**Zinc uptake regulation protein (zur), Escherichia coli**

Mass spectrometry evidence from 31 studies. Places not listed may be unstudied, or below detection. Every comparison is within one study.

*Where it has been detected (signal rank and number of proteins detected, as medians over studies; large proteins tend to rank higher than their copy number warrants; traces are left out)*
- biofilm [#1200 of 2400 (1 study)]
- cultured cells [#1200 of 2100 (23 studies, middle half 980 to 1400)]
- cultured cells (Escherichia coli with Escherichia virus T7) [#1400 of 2700 (1 study)]
- cultured cells (Escherichia coli with Escherichia phage hildybeyeler) [#1400 of 2400 (1 study)]

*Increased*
- norvaline added vs no addition, editing-deficient IleRS, in Escherichia coli K-12 cells: 1.6-fold (n=4)
- exponential phase vs lag phase, in OOPS interphase (protein-RNA adducts) from UV-cross-linked Escherichia coli K-12 DH5α cells grown in M9LB medium: 1.4-fold (n=3)
- early stationary phase vs exponential phase, in OOPS interphase (protein-RNA adducts) from UV-cross-linked Escherichia coli K-12 DH5α cells grown in M9LB medium: 1.7-fold (n=3)
- lon E240K suppressor vs rnpA49 parent, both at 30 C, in Escherichia coli K-12 MG1655 cultures: 1.3-fold (n=2)
- 5x rnpA49 amplification vs rnpA49 parent, both at 40 C, in Escherichia coli K-12 MG1655 cultures: 1.5-fold (n=2)
- 0.5 mM IPTG vs no IPTG, phaB plasmid, in engineered E. coli strain MX203 cultures: 4.1-fold (n=3)

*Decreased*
- aerobic vs anaerobic growth, wild type, in uropathogenic Escherichia coli CFT073 cells grown in MOPS glucose minimal medium: 1.6-fold (n=3)
- aerobic vs anaerobic growth, wild type, in Escherichia coli K-12 MG1655 cells grown in MOPS glucose minimal medium: 2.4-fold (n=3)
- recA deletion vs wild type, both treated with ciprofloxacin, in Escherichia coli ATCC 25922 cultures in LB medium: 1.6-fold (n=6)

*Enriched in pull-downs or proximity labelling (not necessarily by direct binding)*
- DXPS-ABP 1 adduct pull-down vs biotin control, in pull-downs from Escherichia coli MG1655 lysate with immobilized DXPS-ABP 1 adducts: 3.9-fold (n=3, technical repeats)